== TNS2 (Uncharacterized protein), Gallus gallus ==

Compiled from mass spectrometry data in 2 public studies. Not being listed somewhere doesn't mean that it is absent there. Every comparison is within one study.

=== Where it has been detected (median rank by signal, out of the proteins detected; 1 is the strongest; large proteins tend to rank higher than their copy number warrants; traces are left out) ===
chondrogenic micromass culture [no. 2300 of 5900 (1 study)]

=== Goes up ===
day 6 vs day 1 of chondrogenic culture, in chondrogenic micromass cultures from chicken embryonic limb bud chondroprogenitor cells: 1.6-fold (n=3)

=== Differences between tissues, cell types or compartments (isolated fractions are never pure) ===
migrasomes (collagen) vs cell body, in Gallus gallus embryo cells: 2.4-fold higher (n=3)